# Os08g0502700 (alanine--glyoxylate transaminase) in Oryza sativa [Q6ZFI6]

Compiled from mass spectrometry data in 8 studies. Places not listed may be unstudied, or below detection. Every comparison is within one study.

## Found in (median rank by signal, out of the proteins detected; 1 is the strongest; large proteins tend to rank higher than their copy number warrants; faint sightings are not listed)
leaf	#68 of 6800 (6 studies, 49 to 1000)
seedling	#100 of 4200 (1 study)
leaf (Oryza sativa with Schizotetranychus oryzae)	#75 of 510 (1 study)
shoot	#580 of 4300 (1 study)
shoot (Oryza sativa with Rhizoctonia solani)	#620 of 4300 (1 study)
seed	#3600 of 6000 (1 study)

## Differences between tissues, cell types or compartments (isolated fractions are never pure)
seed vs leaf [Oryza sativa]: 9.9x lower (n=3)